# TMOD4, Tropomodulin 4 in Sus scrofa

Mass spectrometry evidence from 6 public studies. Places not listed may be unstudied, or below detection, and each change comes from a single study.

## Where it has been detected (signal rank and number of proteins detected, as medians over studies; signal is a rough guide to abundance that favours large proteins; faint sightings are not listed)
- fermented sausage (Sus scrofa with Lactococcus lactis)  rank 110 of 1900 (1 study)
- skeletal muscle  rank 94 of 780 (1 study)
- skeletal muscle  rank 170 of 1900 (2 studies, 120 to 220)
- longissimus dorsi muscle  rank 460 of 5100 (1 study)
- vocal fold  rank 400 of 1600 (1 study)

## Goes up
- 6 months vs 0 months old, large-body Lijiang pigs [longissimus dorsi muscle of large-body Lijiang pigs]: 6.3x (n=3)
- 6 months vs 0 months old, small-body Lijiang pigs [longissimus dorsi muscle of small-body Lijiang pigs]: 4.7x (n=3)

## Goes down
- Duchenne muscular dystrophy model (DMD exon 52 deletion) vs wild type [skeletal muscle (tibialis cranialis) of 3.5-month-old pigs]: 2.9x (n=3)